Title: EFS (Embryonal Fyn-associated substrate), Homo sapiens

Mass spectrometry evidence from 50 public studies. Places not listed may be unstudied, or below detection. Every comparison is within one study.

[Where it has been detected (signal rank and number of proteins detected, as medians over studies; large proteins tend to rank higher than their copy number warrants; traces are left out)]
neuroblastoma cells  no. 660 of 1600 (1 study)
Merkel cell carcinoma xenograft tumor (Homo sapiens with Mus musculus)  no. 1900 of 11000 (1 study)
blastocyst  no. 1600 of 5800 (1 study)
BT-20 cells  no. 1400 of 4000 (1 study)
cartilage chondrocytes  no. 1800 of 3100 (1 study)
skin tumor  no. 2800 of 6500 (1 study)
articular chondrocytes  no. 3100 of 7200 (1 study)
2-cell embryo  no. 2900 of 6100 (1 study)
substantia nigra  no. 3000 of 5200 (1 study)
lentoid bodies  no. 4000 of 8700 (1 study)
germinal vesicle oocytes  no. 3400 of 6000 (1 study)
dental pulp stem cells  no. 3000 of 4400 (1 study)
SH-SY5Y cells  no. 4200 of 8100 (8 studies, middle half 3300 to 5100)
HFFF2 cells  no. 3900 of 6700 (1 study)
IMR-90 cells  no. 4100 of 7500 (1 study)
telencephalic organoids  no. 3700 of 5900 (1 study)
BJ-5ta cells  no. 3900 of 6400 (1 study)
skin  no. 3600 of 5200 (1 study)
neural progenitor cells  no. 3800 of 5700 (1 study)
medulloblastoma tumor  no. 4600 of 8300 (1 study)
medulloblastoma  no. 4500 of 7700 (2 studies, 4500 to 4600)
LNCaP cells  no. 4700 of 7800 (2 studies, 4700 to 4800)
breast tumor  no. 4500 of 6700 (1 study)
HFFF2 cells (Homo sapiens with Human betaherpesvirus 5)  no. 4600 of 6800 (1 study)
fibroblasts (Homo sapiens with Murine respirovirus)  no. 4800 of 7300 (1 study)
fibroblasts  no. 4800 of 7300 (1 study)
MAST109 cells  no. 5500 of 8700 (1 study)
cerebral organoids  no. 5200 of 7700 (2 studies, 5100 to 5300)

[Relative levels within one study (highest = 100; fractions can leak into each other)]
LCC2 cells 100, HCC1187 cells 78, HCC1569 cells 51, HCC70 cells 48, down to MCF7 cells 35
HCC1419 cells 100, BT-20 cells 63, T47D cells 46, HCC38 cells 46, down to MCF7 cells 18
SUM185PE cells 100, MDA-MB-453 cells 79, HCC2157 cells 66, MDA-MB-468 cells 47, down to HCC1937 cells 37

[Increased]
embryoid bodies differentiated from human HS980 embryonic stem cells vs human HS980 embryonic stem cells; embryoid body differentiation vs undifferentiated stem cells: 1.3× (n=3)
H9 human embryonic stem cells differentiating into induced neurons by NGN2 induction; day 2 vs day 0 of neuronal differentiation: 2× (n=2)
H9 human embryonic stem cells differentiating into induced neurons by NGN2 induction; day 4 vs day 0 of neuronal differentiation: 2× (n=2)
H9 human embryonic stem cells differentiating into induced neurons by NGN2 induction; day 6 vs day 0 of neuronal differentiation: 3.2× (n=2)
H9 human embryonic stem cells differentiating into induced neurons by NGN2 induction; day 8 vs day 0 of neuronal differentiation: 3.3× (n=2); this study has 2 more such comparisons
human induced pluripotent stem cells differentiated into keratinocytes in culture; day 17 of differentiation vs day 0: 1.8× (n=5)
human KOLF2.1J iPSCs differentiated into neurons in culture; day 3 of neuronal differentiation vs undifferentiated iPSCs: 7.9× (n=5)
human KOLF2.1J iPSCs differentiated into neurons in culture; day 7 of neuronal differentiation vs undifferentiated iPSCs: 2.4× (n=5)
human Ff-I01 iPSCs differentiated into hepatocyte-like cells in 2D culture; day 4 of differentiation vs day 0 iPSCs: 2× (n=2)
human LNCaP prostate cancer cells vs human RWPE-1 benign prostate epithelial cells; LNCaP prostate cancer cells vs benign RWPE-1 cells, both in MEM: 1.6× (n=3)
early-stage non-small cell lung cancer tumours; squamous cell carcinoma vs adenocarcinoma: 1.4× (n=32)
human SH-SY5Y neuroblastoma cells; differentiated vs undifferentiated, wild type: 1.7× (n=3)

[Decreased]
human 22Rv1 prostate cancer cells vs human RWPE-1 benign prostate epithelial cells; 22Rv1 prostate cancer cells vs benign RWPE-1 cells, both in MEM: quantified only in RWPE-1 MEM (n=3)
adrenal gland tissue from children; adrenocortical tumour vs normal adrenal tissue: 1.7× (n=32)
brain organoids derived from human induced pluripotent stem cells; prototypic OROV BeAn infection vs mock: 1.8× (n=3)
total lysate of human IMR90 lung fibroblasts; replicative senescent vs proliferative: 1.5× (n=4)
proliferative early-passage human IMR90 lung fibroblasts; Inflachromene (5 days) vs untreated: 2.6× (n=3)
proliferative early-passage human IMR90 lung fibroblasts; serum starvation (0.01% FBS, 1 day) vs complete medium: 1.5× (n=3)
human induced pluripotent stem cells 201B7 vs human dermal fibroblasts HDF1388 in culture; iPSC 201B7 vs parental dermal fibroblasts: 3.1× (n=3)
laser-microdissected inner epidermis (excluding stratum corneum) of human skin biopsies; lesional vs non-lesional skin of psoriasis patients: 1.7× (n=8)
laser-microdissected inner epidermis (excluding stratum corneum) of human skin biopsies; lesional psoriasis skin vs healthy control skin: 2× (n=8)
human Ff-I01 iPSCs differentiated into hepatocyte-like cells in 2D culture; day 11 of differentiation vs day 0 iPSCs: 1.6× (n=3)
human Ff-I01 iPSCs differentiated into hepatocyte-like cells in 2D culture; day 13 of differentiation vs day 0 iPSCs: 5.1× (n=3)
human Ff-I01 iPSCs differentiated into hepatocyte-like cells in 2D culture; day 17 of differentiation vs day 0 iPSCs: 19× (n=2)
human Ff-I01 iPSCs differentiated into hepatocyte-like cells in 2D culture; day 21 of differentiation vs day 0 iPSCs: 29× (n=3)
human JMSU1 bladder cancer cells; erdafitinib-resistant vs parental: 3.7× (n=3)
human PC3 prostate cancer cells vs human RWPE-1 benign prostate epithelial cells; PC3 prostate cancer cells vs benign RWPE-1 cells, both in MEM: quantified only in RWPE-1 MEM (n=3)
in vitro differentiated human SGBS adipocytes; rosiglitazone vs DMSO (8 days): 1.7× (n=3)
in vitro differentiated human SGBS adipocytes; 10 µM TBBPA vs DMSO (8 days): 3.8× (n=4)
in vitro differentiated human SGBS adipocytes; 10 µM TBBPS vs DMSO (8 days): 1.7× (n=4)
in vitro differentiated human SGBS adipocytes; 10 µM TCBPA vs DMSO (8 days): 1.9× (n=4)
human SH-SY5Y neuroblastoma cells; differentiation for 10 days vs undifferentiated, wild type: quantified only in WT undifferentiated (n=3)

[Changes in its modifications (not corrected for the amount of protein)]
S123 phosphorylation (O43281): human HaCaT cells; 10% serum (10 min) vs untreated: 11× lower (n=4)
S298 phosphorylation (O43281): human HaCaT cells; 10% serum (10 min) vs untreated: 2.8× higher (n=4)
S298 phosphorylation (O43281): human foreskin fibroblast HFF-1 cells; monkeypox virus infection (24 h) vs mock: quantified only in MPXV 24 h (n=5)
S298 phosphorylation (O43281): human SH-SY5Y neuroblastoma cells, serum-starved for 4 h; insulin (10 nM, 15 min) vs unstimulated: 6.7× higher (n=5)
S298 phosphorylation (O43281): human SH-SY5Y neuroblastoma cells, serum-starved for 4 h; IGF-1 (10 nM, 15 min) vs unstimulated: 7.7× higher (n=6)
S298 phosphorylation (O43281): human SH-SY5Y neuroblastoma cells, serum-starved for 4 h; 1Ins analog (10 nM, 15 min) vs unstimulated: 6.8× higher (n=6)
S298 phosphorylation (O43281): human pluripotent stem cells differentiating into cerebral organoids; 1 day vs 0 min of differentiation: 1.5× higher (n=4)
S298 phosphorylation (O43281): human pluripotent stem cells differentiating into cerebral organoids; 4 days vs 0 min of differentiation: 1.8× higher (n=4)
S298 phosphorylation (O43281): human pluripotent stem cells differentiating into cerebral organoids; 8 days vs 0 min of differentiation: 2.6× higher (n=4)
S301 phosphorylation (O43281): human foreskin fibroblast HFF-1 cells; monkeypox virus infection (24 h) vs mock: quantified only in MPXV 24 h (n=5)
S301 phosphorylation (O43281): human SH-SY5Y neuroblastoma cells, serum-starved for 4 h; insulin (10 nM, 15 min) vs unstimulated: 7.1× higher (n=5)
S301 phosphorylation (O43281): human SH-SY5Y neuroblastoma cells, serum-starved for 4 h; IGF-1 (10 nM, 15 min) vs unstimulated: 8.7× higher (n=6)
S301 phosphorylation (O43281): human SH-SY5Y neuroblastoma cells, serum-starved for 4 h; 1Ins analog (10 nM, 15 min) vs unstimulated: 8.8× higher (n=6)
S319 phosphorylation (O43281): human cardiac myocytes (HCM) in culture; 10% serum (10 min) vs untreated: 4.1× lower (n=4)
S319 phosphorylation (O43281): human HaCaT cells; 10% serum (10 min) vs untreated: 240× lower (n=4)
S319 phosphorylation (O43281): human pluripotent stem cells differentiating into cerebral organoids; 1 day vs 0 min of differentiation: 1.6× higher (n=4)
S319 and/or S323 phosphorylation (O43281): human SH-SY5Y neuroblastoma cells, serum-starved for 4 h; insulin (10 nM, 15 min) vs unstimulated: 1.7× lower (n=5)
S319 and/or S323 phosphorylation (O43281): human SH-SY5Y neuroblastoma cells, serum-starved for 4 h; IGF-1 (10 nM, 15 min) vs unstimulated: 1.6× lower (n=6)
S319 and/or S323 phosphorylation (O43281): human SH-SY5Y neuroblastoma cells, serum-starved for 4 h; 1Ins analog (10 nM, 15 min) vs unstimulated: 1.7× lower (n=6)
S323 phosphorylation (O43281): human cardiac myocytes (HCM) in culture; 10% serum (10 min) vs untreated: 4× lower (n=4)
S331 phosphorylation (O43281): human cardiac myocytes (HCM) in culture; 10% serum (10 min) vs untreated: 2.6× lower (n=4)
S331 phosphorylation (O43281): differentiated human SGBS adipocytes at day 12; 2 µM rosiglitazone vs solvent control: 24× higher (n=4)
S331 phosphorylation (O43281): differentiated human SGBS adipocytes at day 12 vs human SGBS preadipocytes; differentiated adipocytes (solvent) vs preadipocytes: 10× lower (n=4)
Y101 phosphorylation (O43281): human HaCaT cells; 10% serum (10 min) vs untreated: 2.7× higher (n=4)